TropoMoDulin (tmd-2) in Caenorhabditis elegans

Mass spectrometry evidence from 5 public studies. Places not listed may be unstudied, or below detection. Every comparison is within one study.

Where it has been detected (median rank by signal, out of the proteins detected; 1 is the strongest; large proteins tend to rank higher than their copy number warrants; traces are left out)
  young adult  rank 3000 of 5400 (1 study)
  whole organism  rank 3300 of 5300 (1 study)

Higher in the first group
  whole Caenorhabditis elegans worms; ufd-3 mutant vs wild type: 2.1-fold (n=3)

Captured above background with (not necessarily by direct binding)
  streptavidin pull-downs of biotinylated proteins from whole Caenorhabditis elegans animals; DAF-16::TurboID pull-down vs control line pull-down, wild-type background: quantified only in DAF-16 wild type (n=3)
  streptavidin pull-downs of biotinylated proteins from whole Caenorhabditis elegans animals; DAF-16::TurboID pull-down in daf-2(e1370) vs control line pull-down: quantified only in DAF-16 daf-2 (n=3)
  TurboID proximity-labelling pull-downs from adult Caenorhabditis elegans; TurboID::PRG-1 pull-down vs TurboID::PIE-1 3'UTR control: 6.4-fold (n=3)